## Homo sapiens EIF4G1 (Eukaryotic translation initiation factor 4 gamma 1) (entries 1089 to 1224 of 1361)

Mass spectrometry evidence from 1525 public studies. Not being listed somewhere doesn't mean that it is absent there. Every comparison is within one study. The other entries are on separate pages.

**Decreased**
- human iPSC-derived NGN2-induced glial-free excitatory neurons (igNeurons) differentiated from iPSCs | day 40 neurons vs undifferentiated iPSCs | 3.4-fold (n=3)
- human iPSC-derived cells carrying doxycycline-inducible NGN2, cultured feeder-free | day 7 of neuronal induction vs undifferentiated iPSCs | 2.7-fold (n=3)
- human iPSC-derived cells carrying doxycycline-inducible NGN2, cultured feeder-free | day 14 of neuronal induction vs undifferentiated iPSCs | 3.3-fold (n=3)
- human iPSC-derived cardiomyocytes | day 60 vs day 5 of maturation, wild type | 2-fold (n=3)
- human iPSC-derived cardiomyocytes | day 60 vs day 5 of maturation, cTnC D65A mutant | 2.3-fold (n=3)
- human KOLF2.1J iPSCs differentiated into neurons in culture | day 3 of neuronal differentiation vs undifferentiated iPSCs | 1.8-fold (n=5)
- human KOLF2.1J iPSCs differentiated into neurons in culture | day 7 of neuronal differentiation vs undifferentiated iPSCs | 2.9-fold (n=5)
- human KOLF2.1J iPSCs differentiated into neurons in culture | day 10 of neuronal differentiation vs undifferentiated iPSCs | 2.9-fold (n=5)
- human KOLF2.1J iPSCs differentiated into neurons in culture | day 14 of neuronal differentiation vs undifferentiated iPSCs | 3.7-fold (n=5); this study has 2 more such comparisons
- human NGN3-inducible iPSC-derived neurons (NGN3m line) differentiated in culture | day 5 vs day 0 of doxycycline-induced NGN3 differentiation | 2.2-fold (n=3)
- human NGN3-inducible iPSC-derived neurons (NGN3m line) differentiated in culture | day 5 vs day 3 of doxycycline-induced NGN3 differentiation | 1.5-fold (n=3)
- human Ff-I01 iPSCs differentiated into hepatocyte-like cells in 2D culture | day 7 of differentiation vs day 0 iPSCs | 2.3-fold (n=3)
- human Ff-I01 iPSCs differentiated into hepatocyte-like cells in 2D culture | day 9 of differentiation vs day 0 iPSCs | 1.8-fold (n=3)
- human Ff-I01 iPSCs differentiated into hepatocyte-like cells in 2D culture | day 11 of differentiation vs day 0 iPSCs | 1.4-fold (n=3)
- human Ff-I01 iPSCs differentiated into hepatocyte-like cells in 2D culture | day 13 of differentiation vs day 0 iPSCs | 1.4-fold (n=3)
- human Ff-I01 iPSCs differentiated into hepatocyte-like cells in 2D culture | day 17 of differentiation vs day 0 iPSCs | 1.8-fold (n=2)
- human jejunal enteroids derived from adult stem cells | apical-out suspension culture vs Matrigel culture, both in differentiation medium for 6 days | 1.6-fold (n=4)
- human K029A melanoma cells | chronic BRAF-inhibitor resistant vs parental, both DMSO-treated | 1.3-fold (n=3)
- human K562 cells with SNORD127 gene inactivated | PMA vs untreated, in SNORD127-inactivated cells | 1.7-fold (n=3)
- human K562 cells with SNORD98 gene inactivated | PMA vs untreated, in SNORD98-inactivated cells | 1.6-fold (n=4)
- human K562 cells with SNORD91A gene inactivated | PMA vs untreated, in SNORD91A-inactivated cells | 1.6-fold (n=4)
- human K562 chronic myeloid leukemia cells and their imatinib-resistant derivative ImR | imatinib vs untreated in K562 | 1.4-fold (n=4)
- immortalized human KM155C25 skeletal muscle satellite cells | differentiation day 1 (24 h) vs proliferating myoblasts (day -1) | 1.3-fold (n=3)
- human LUHMES cells differentiated towards neurons in culture | day 15 of differentiation vs day 0, wild type | 2.3-fold (n=3)
- human MCF7 breast cancer cells | STARD7 shRNA knockdown vs control shRNA | 2.6-fold (n=3)
- human MDA-MB-231 breast cancer cells | palbociclib (7 days) vs DMSO, in serum-containing medium | 1.6-fold (n=2)
- human MOLM-14 acute myeloid leukemia cells | 100 nM crenolanib vs DMSO control | 1.8-fold (n=3)
- human MOLM-14 acute myeloid leukemia cells | crenolanib plus HPI-1 combination vs DMSO control | 1.5-fold (n=3)
- extracellular vesicles secreted by human MOLM-14 acute myeloid leukemia cells | 100 nM crenolanib vs DMSO control | 1.4-fold (n=3)
- extracellular vesicles secreted by human MOLM-14 acute myeloid leukemia cells | 10 nM crenolanib plus 50 nM HPI-1 vs DMSO control | 1.4-fold (n=3)
- human iPSC-derived patterned motor neurons | differentiation time point 10 vs time point 1 | 2.1-fold (n=2)
- 3D neural stem cell spheroids derived from human SBAD2 iPSCs by neural induction vs human SBAD2 induced pluripotent stem cells | day 21 neural stem cells vs day 0 iPSCs | 1.8-fold (n=5)
- formalin-fixed paraffin-embedded pancreas tissue from people | pancreatoblastoma vs normal | 1.5-fold (n=9)
- human PaTu-8902 pancreatic cancer cells | 500 nM brequinar (7 days) vs DMSO | 1.3-fold (n=3)
- human erythrocytes isolated from peripheral blood vs human circulating reticulocytes isolated from peripheral blood | erythrocytes vs circulating reticulocytes | 22-fold (n=4)
- human ReNcell neural stem cells differentiated into neurons | day 3 vs day 0 of neuronal induction, 2D culture | 1.6-fold (n=2)
- human ReNcell neural stem cells differentiated into neurons | day 8 vs day 0 of neuronal induction, 2D culture | 1.5-fold (n=2)
- human ReNcell neural stem cells differentiated into neurons | day 3 vs day 0 of neuronal induction, 3D culture | 1.4-fold (n=2)
- human ReNcell neural stem cells differentiated into neurons | day 18 vs day 0 of neuronal induction, 3D culture | 1.4-fold (n=2)
- in vitro differentiated human SGBS adipocytes | 10 µM TBBPA vs DMSO (8 days) | 1.7-fold (n=4)
- sonicate fluid from arthroplasty components removed at revision surgery from people | periprosthetic joint infection vs non-infectious arthroplasty failure | 2.6-fold (n=24)
- patient-derived SU-DIPGXIII diffuse midline glioma cells | FB23-2 (8 µM, 24 h) vs DMSO | 1.7-fold (n=3)
- human SW620 colorectal cancer cells | oxaliplatin vs untreated, both with scramble siRNA | 2.4-fold (n=3)
- human SW620 colorectal cancer cells | oxaliplatin vs untreated, both with OGT knockdown | 2.8-fold (n=3)
- human U1 promonocytic cells latently infected with HIV-1 | DON plus prostratin vs untreated | 1.3-fold (n=3)
- human U937 promonocytic cells | prostratin vs untreated | 1.4-fold (n=3)
- human U937 promonocytic cells | DON vs untreated | 1.4-fold (n=3)
- human U937 promonocytic cells | DON plus prostratin vs untreated | 1.5-fold (n=3)

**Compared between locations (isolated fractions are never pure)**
- guanidine-HCl extracts of thoracic aortic aneurysm tissue from patients | anion exchange early peak vs protein extract | 6.8-fold higher (n=3)
- guanidine-HCl extracts of thoracic aortic aneurysm tissue from patients | anion exchange late peak vs early peak | 2.4-fold lower (n=3)
- archival FFPE triple-negative breast cancer tissue, laser-microdissected cellular neighborhoods | immune-enriched vs tumor-enriched cellular neighborhood | 2.2-fold lower (n=4)
- Homo sapiens CD4+ T cells | nucleus vs cytosol, resting cells | 4.1-fold lower (n=3)
- Homo sapiens CD4+ T cells | membrane/organelle fraction vs cytosol, resting cells | 2.6-fold lower (n=3)
- cortical brain tissue of healthy adult humans | isolated cerebral vessels vs bulk cortical tissue | 2-fold lower (n=4)
- microdissected layers of human developing neocortex | cortical plate vs ventricular zone | 2.1-fold lower (n=4, technical repeats)
- Homo sapiens cultured cells | nucleus vs cytoplasm in mock-infected cells | 1.7-fold lower (n=4)
- conditioned medium of human DiFi colorectal cancer cells | supermeres vs extracellular vesicle pellet, 2D culture | 4.2-fold higher (n=3)
- laser-capture microdissected formalin-fixed lung tissue from humans | epithelium overlying fibroblastic foci vs IPF alveoli | 3-fold higher (n=11)
- laser-capture microdissected formalin-fixed lung tissue from humans | fibroblastic foci vs IPF alveoli | 3.4-fold higher (n=12)
- Homo sapiens foreskin fibroblasts | nuclear vs cytoplasmic fraction, mock-infected | 5-fold lower (n=3)
- Homo sapiens plasma membrane | HBMEC/ciB vs hCMEC/D3 plasma membrane | 1.8-fold higher (n=3)
- Homo sapiens HEK293F cells | nuclear fraction vs cytoplasmic fraction | 4.4-fold lower (n=4)
- Homo sapiens | HepG2 cells vs PH5CH hepatocytes | 1.8-fold lower (n=3)
- Homo sapiens | HLE cells vs PH5CH hepatocytes | 1.7-fold lower (n=3)
- extracellular vesicles from conditioned medium of human Jurkat cells | 100,000 g pellet vs 10,000 g pellet | 1.7-fold lower (n=3)
- Homo sapiens | KURAMOCHI vs NIHOVCAR3 cells | 1.6-fold lower (n=6)
- Homo sapiens | low-density vs normal-density neutrophils, both from G-CSF-treated donors | 2.2-fold higher (n=6)
- Homo sapiens | low-density vs normal-density neutrophils, both after surgery | 2.7-fold higher (n=4)
- laser-microdissected formalin-fixed paraffin-embedded lung sections from people with idiopathic pulmonary fibrosis | blood vessels vs alveoli | 7.9-fold higher (n=3)
- human neural stem cells | nucleus vs whole cell input | 2.1-fold lower (n=4)
- human neural stem cells | nucleus vs cytosol | 2.5-fold lower (n=4)
- Homo sapiens | PC3 vs 22RV1 cells, both vehicle controls in full medium | 2.7-fold higher (n=2)
- Homo sapiens cell surface | RS4;11 B-ALL cells vs EBV B lymphoblastoid cells | 2-fold lower (n=3)
- Homo sapiens | SCC-25 cells vs HSC-6 cells | 1.6-fold higher (n=3)
- human SW480 colorectal cancer cells | small extracellular vesicles vs cell lysate | 15-fold lower (n=3)
- human SW480 colorectal cancer cells | large extracellular vesicles vs cell lysate | 17-fold lower (n=3)
- human SW480 colorectal cancer cells | small membrane-bound remnants vs cell lysate | 1.7-fold lower (n=3)
- human SW620 colorectal cancer cells | small extracellular vesicles vs cell lysate | 99-fold lower (n=3)
- human SW620 colorectal cancer cells | large extracellular vesicles vs cell lysate | 19-fold lower (n=3)
- human SW620 colorectal cancer cells | small membrane-bound remnants vs cell lysate | 4.4-fold lower (n=3)
- Homo sapiens trophectoderm stem cells | extruded nanovesicles vs whole cell lysate | 3.5-fold lower (n=5)
- Homo sapiens trophectoderm stem cells | extracellular vesicles vs whole cell lysate | 2.4-fold lower (n=6)
- Homo sapiens | whole adipose tissue vs stromal vascular fraction | 1.6-fold higher (n=7)

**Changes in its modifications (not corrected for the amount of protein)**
- K1071 GlyGly(K) remnant of ubiquitin and ISG15 conjugation (Q04637): lipid droplets isolated from oleic acid-treated, Mycobacterium tuberculosis-infected human THP-1 macrophages | ISG15 knockdown vs control | quantified only in Control (n=3)
- K593 acetylation (Q04637): human HAP1 cells | HDAC3 knockout with catalytically inactive HDAC3 vs wild type | 1.4-fold lower (n=3)
- K646 acetylation (Q04637): human JJN3 multiple myeloma cells | KANSL2 knockout vs wild type | 1.3-fold lower (n=4)
- K739 acetylation (Q04637): human HAP1 cells | MS-275 (3 µM, 6 h) vs untreated | 1.7-fold lower (n=3)
- S1028 phosphorylation (Q04637): human A549 cells | HBSS starvation (1 h) vs fed DMEM | 5.6-fold higher (n=6)
- S1028 phosphorylation (Q04637): human PANC-1 pancreatic carcinoma cells | vvDD-IL2 vaccinia virus infection vs mock | 1.3-fold lower (n=4)
- S1077 phosphorylation (Q04637): human A549 cells | HBSS starvation (1 h) vs fed DMEM | 3.8-fold higher (n=6)
- S1077 phosphorylation (Q04637): human BL-2 Burkitt lymphoma cells | rapamycin vs DMSO, both with anti-IgM | 2.2-fold higher (n=2)
- S1077 phosphorylation (Q04637): human BT-474 cells | 10% serum (10 min) vs untreated | 3.4-fold lower (n=4)
- S1077 phosphorylation (Q04637): human cardiac myocytes (HCM) in culture | 10% serum (10 min) vs untreated | 2-fold lower (n=4)
- S1077 phosphorylation (Q04637): human DLD-1 cells | 10% serum (10 min) vs untreated | 2-fold lower (n=4)
- S1077 phosphorylation (Q04637): left ventricle myocardium of adult humans | advanced heart failure vs non-failing control | 1.5-fold lower (n=8)
- S1077 phosphorylation (Q04637): human MIA PaCa-2 cells | 10% serum (10 min) vs untreated | 1.7-fold lower (n=4)
- S1077 phosphorylation (Q04637): human ML-1 cells | 10% serum (10 min) vs untreated | 2-fold lower (n=4)
- S1077 phosphorylation (Q04637): human PANC-1 pancreatic carcinoma cells | vvDD-IL2 vaccinia virus infection vs mock | 1.7-fold lower (n=4)
- S1077 phosphorylation (Q04637): human retinal pigment epithelial cells | USP7 inhibitor (2 h) vs untreated | 1.4-fold higher (n=3)
- S1077 phosphorylation (Q04637): human retinal pigment epithelial cells | USP7 inhibitor (4 h) vs untreated | 1.8-fold higher (n=2)
- S1077 phosphorylation (Q04637): human retinal pigment epithelial cells | okadaic acid vs untreated | 3-fold higher (n=3)
- S1077 phosphorylation (Q04637): human RPE-1 retinal pigment epithelial cells | DYRK1A(WT)-SFB overexpression vs parental | 2-fold higher (n=4)
- S1077 phosphorylation (Q04637): human RPE-1 retinal pigment epithelial cells | kinase-dead DYRK1A(K188R)-SFB vs wild-type DYRK1A-SFB overexpression | 2.1-fold lower (n=4)
- S1077 phosphorylation (Q04637): human pluripotent stem cells differentiating into cerebral organoids | 8 days vs 0 min of differentiation | 1.7-fold higher (n=4)
- S1077 phosphorylation (Q04637): human SW-480 colorectal adenocarcinoma cells | LB-100 (4 µM, 12 h) vs untreated | 5.2-fold higher (n=4)
- S1080 phosphorylation (Q04637): human HaCaT cells | 10% serum (10 min) vs untreated | 3.3-fold lower (n=4)
- S1092 phosphorylation (Q04637): human A549 cells | HBSS starvation (1 h) vs fed DMEM | 1.7-fold higher (n=6)
- S1092 phosphorylation (Q04637): human BL-2 Burkitt lymphoma cells | rapamycin vs DMSO, both with anti-IgM | 2.9-fold higher (n=2)
- S1092 phosphorylation (Q04637): human cardiac myocytes (HCM) in culture | 10% serum (10 min) vs untreated | 2.1-fold lower (n=4)
- S1092 phosphorylation (Q04637): human DLD-1 cells | 10% serum (10 min) vs untreated | 1.6-fold lower (n=4)
- S1092 phosphorylation (Q04637): human NCI-H358 lung cancer cells | MRTX1257 (24 h) vs DMSO | 1.8-fold higher (n=4)
- S1092 phosphorylation (Q04637): human HaCaT cells | 10% serum (10 min) vs untreated | 1.6-fold lower (n=4)
- S1092 phosphorylation (Q04637): human HMEC-1 microvascular endothelial cells | calcium ionophore-derived EVs (30 min) vs PBS | 3.1-fold lower (n=3)
- S1092 phosphorylation (Q04637): human MIA PaCa-2 cells | 10% serum (10 min) vs untreated | 1.7-fold lower (n=4)
- S1092 phosphorylation (Q04637): human OE19 oesophageal adenocarcinoma cells | lapatinib (24 h) vs DMSO | 3.2-fold higher (n=3)
- S1092 phosphorylation (Q04637): human PANC-1 pancreatic carcinoma cells | vvDD-IL2 vaccinia virus infection vs mock | 1.4-fold lower (n=4)
- S1092 phosphorylation (Q04637): human pancreatic islets from an organ donor | GLP-1 (100 nM) vs buffer with 10 mM glucose | 4.3-fold lower (n=4)
- S1092 phosphorylation (Q04637): human retinal pigment epithelial cells | USP7 inhibitor (4 h) vs untreated | 1.7-fold higher (n=2)
- S1092 phosphorylation (Q04637): human retinal pigment epithelial cells | okadaic acid vs untreated | 5.8-fold higher (n=3)
- S1092 phosphorylation (Q04637): human pluripotent stem cells differentiating into cerebral organoids | 8 days vs 0 min of differentiation | 1.7-fold higher (n=4)
- S1092 phosphorylation (Q04637): human SW-480 colorectal adenocarcinoma cells | LB-100 (4 µM, 12 h) vs untreated | 2.6-fold higher (n=4)
- S1097 phosphorylation (Q04637): human BL-2 Burkitt lymphoma cells | rapamycin vs DMSO, both with anti-IgM | 4.4-fold higher (n=2)
- S1097 phosphorylation (Q04637): human D425 medulloblastoma cells | Prostetin (250 nM, 1 h) vs DMSO, both stimulated with bFGF | 1.5-fold lower (n=3)
- S1098 phosphorylation (Q04637): human PANC-1 pancreatic carcinoma cells | vvDD-IL2 vaccinia virus infection vs mock | 1.7-fold higher (n=4)
- S1101 phosphorylation (Q04637): washed blood platelets from healthy adult volunteers | CRP-XL (10 µg/ml, 5 min) vs resting | 2.8-fold higher (n=5)
- S1124 phosphorylation (Q04637): human BL-2 Burkitt lymphoma cells | rapamycin vs DMSO, both with anti-IgM | 2-fold higher (n=2)
- S1144 phosphorylation (Q04637): human retinal pigment epithelial cells | okadaic acid vs untreated | 1.8-fold higher (n=3)
- S1147 phosphorylation (Q04637): human BL-2 Burkitt lymphoma cells | rapamycin vs DMSO, both with anti-IgM | 5.3-fold lower (n=2)
- S1147 phosphorylation (Q04637): human NCI-H358 lung cancer cells | MRTX1257 (24 h) vs DMSO | 2.3-fold lower (n=4)
- S1147 phosphorylation (Q04637): human HMEC-1 microvascular endothelial cells | cardiac progenitor cell EVs (30 min) vs PBS | 1.5-fold lower (n=3)
- S1147 phosphorylation (Q04637): human HMEC-1 microvascular endothelial cells | calcium ionophore-derived EVs (30 min) vs PBS | 1.5-fold lower (n=3)
- S1147 phosphorylation (Q04637): human pluripotent stem cells differentiating into cerebral organoids | 8 days vs 0 min of differentiation | 2-fold lower (n=4)
- S1147 phosphorylation (Q04637): human SW837 colorectal cancer cells | MRTX1257 (24 h) vs DMSO | 1.6-fold lower (n=4)
- S1147 phosphorylation (Q04637): human T24 bladder cancer cells | hypoxia and glucose deprivation vs normoxia and glucose-replete | 2.8-fold lower (n=3)
- S1147 phosphorylation (Q04637): CMAS knockout THP-1 macrophages stimulated with LPS | lipid-tethered Siglec-9 glycopolypeptide vs vehicle, both with LPS for 5 min | 1.5-fold lower (n=3)
- S1185 phosphorylation (Q04637): human retinal pigment epithelial cells | USP7 inhibitor (2 h) vs untreated | 1.4-fold higher (n=3)